# Homo sapiens TMEM129 (E3 ubiquitin-protein ligase TM129) [A0AVI4]

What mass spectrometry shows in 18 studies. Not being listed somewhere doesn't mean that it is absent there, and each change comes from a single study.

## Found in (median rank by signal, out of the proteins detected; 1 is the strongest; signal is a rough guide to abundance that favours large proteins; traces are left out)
- mesenchymal stem cells [no. 4400 of 6800 (1 study)]
- HEK293 cells [no. 5100 of 8100 (1 study)]
- HepG2 cells [no. 5300 of 8200 (1 study)]
- induced pluripotent stem cells [no. 5300 of 7800 (1 study)]
- iPSC-derived cardiomyocytes [no. 7200 of 11000 (1 study)]

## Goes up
- gefitinib (48 h) vs untreated, both with control siRNA [human A431 epidermoid carcinoma cells]: 1.6x (n=3)
- Torin2 (24 h) vs DMSO [human HMC3 microglial cells]: 1.8x (n=3)
- replicative senescence vs proliferative cells [human IMR90 lung fibroblasts]: quantified only in Senescent (n=4)
- day 17 of differentiation vs day 0 [human induced pluripotent stem cells differentiated into keratinocytes in culture]: 2.1x (n=5)
- day 7 of differentiation vs day 0 iPSCs [human Ff-I01 iPSCs differentiated into hepatocyte-like cells in 2D culture]: 1.9x (n=3)
- day 9 of differentiation vs day 0 iPSCs [human Ff-I01 iPSCs differentiated into hepatocyte-like cells in 2D culture]: 2.2x (n=3)
- day 11 of differentiation vs day 0 iPSCs [human Ff-I01 iPSCs differentiated into hepatocyte-like cells in 2D culture]: 1.8x (n=3)
- day 13 of differentiation vs day 0 iPSCs [human Ff-I01 iPSCs differentiated into hepatocyte-like cells in 2D culture]: 1.6x (n=3)
- 500 nM brequinar (24 h) vs DMSO [human PaTu-8902 pancreatic cancer cells]: 1.3x (n=3)
- 10 µM TCBPS vs DMSO (8 days) [in vitro differentiated human SGBS adipocytes]: 1.5x (n=4)

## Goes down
- riboflavin-deficient vs 1 µM riboflavin medium, 144 h [human A375 melanoma cells]: 1.6x (n=5)
- 5 µM FRB44 vs untreated [patient-derived GNS166 glioma stem cells cultured as adherent neural stem cell cultures]: 1.9x (n=4)
- 5 µM FRB56 vs untreated [patient-derived GNS166 glioma stem cells cultured as adherent neural stem cell cultures]: 2.3x (n=4)
- hypoxia (1% O2, 1 week) vs normoxia (21% O2) [human HEK293 wild-type cells]: 2.2x (n=3)
- MLN4924 (2 µM, 24 h) vs DMSO [human HEK293T cells]: 2.2x (n=3)
- chronic heat stress 39 °C for 1 day vs 37 °C, Hsp90α knockout [human HEK293T cells]: 2.1x (n=3)
- chronic heat stress 39 °C for 4 days vs 37 °C, Hsp90α knockout [human HEK293T cells]: 1.8x (n=3)
- chronic heat stress 39 °C for 1 day vs 37 °C, Hsp90β knockout [human HEK293T cells]: 1.6x (n=3)
- day 4 vs day 0 of neuronal differentiation [H9 human embryonic stem cells differentiating into induced neurons by NGN2 induction]: 2.2x (n=2)
- day 6 vs day 0 of neuronal differentiation [H9 human embryonic stem cells differentiating into induced neurons by NGN2 induction]: 2.3x (n=2)
- day 8 vs day 0 of neuronal differentiation [H9 human embryonic stem cells differentiating into induced neurons by NGN2 induction]: 1.9x (n=2)
- day 10 vs day 0 of neuronal differentiation [H9 human embryonic stem cells differentiating into induced neurons by NGN2 induction]: 2x (n=2)
- day 12 vs day 0 of neuronal differentiation [H9 human embryonic stem cells differentiating into induced neurons by NGN2 induction]: 2.6x (n=2)
- compound T (48 h) vs DMSO [human LNCaP cells]: 1.6x (n=3)
- 5 uM brequinar (7 days) vs DMSO [human PaTu-8902 pancreatic cancer cells]: 2.1x (n=3)
- compound T (48 h) vs DMSO [human PC3 cells]: 2.5x (n=3)